# Rattus norvegicus Tmem209 (Transmembrane protein 209) [Q68FR5]

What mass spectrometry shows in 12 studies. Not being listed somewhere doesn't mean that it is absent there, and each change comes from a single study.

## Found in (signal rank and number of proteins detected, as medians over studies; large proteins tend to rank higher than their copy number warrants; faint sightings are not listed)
- INS-1E cells | no. 2900 of 10000 (1 study)
- heart primordium | no. 2800 of 7200 (1 study)
- liver | no. 2300 of 4800 (2 studies, 1400 to 3200)
- RCS cells | no. 2200 of 3400 (1 study)
- primitive heart tube | no. 3600 of 7100 (1 study)
- heart | no. 3700 of 6700 (1 study)
- bone marrow mesenchymal stromal cells | no. 4200 of 7300 (1 study)
- NR8383 cells | no. 4000 of 6000 (1 study)
- neurointermediate lobe of pituitary | no. 5100 of 7800 (1 study)
- hippocampus | no. 5600 of 8900 (2 studies, 4800 to 6400)

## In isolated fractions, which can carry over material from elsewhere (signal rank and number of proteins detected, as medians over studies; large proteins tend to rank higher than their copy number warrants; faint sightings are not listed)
- INS-1E cells, nucleus | no. 500 of 9300 (1 study)
- L6 myoblasts, membranes | no. 1100 of 6200 (1 study)

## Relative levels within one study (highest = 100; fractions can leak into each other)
- fractions of INS-1E cells: nucleus 100, whole 7, membranes 5

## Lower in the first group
- 3 days of differentiation vs undifferentiated myoblasts — membrane-enriched fraction of rat L6 myoblast cell line differentiated into myotubes — 1.4x (n=3)
- 7-day myotubes vs undifferentiated myoblasts — membrane-enriched fraction of rat L6 myoblast cell line differentiated into myotubes — 1.5x (n=3)

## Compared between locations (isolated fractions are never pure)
- membrane fraction vs total lysate — Rattus norvegicus INS-1E cells — 1.7x lower (n=3)
- nucleus vs total lysate — Rattus norvegicus INS-1E cells — 14x higher (n=3)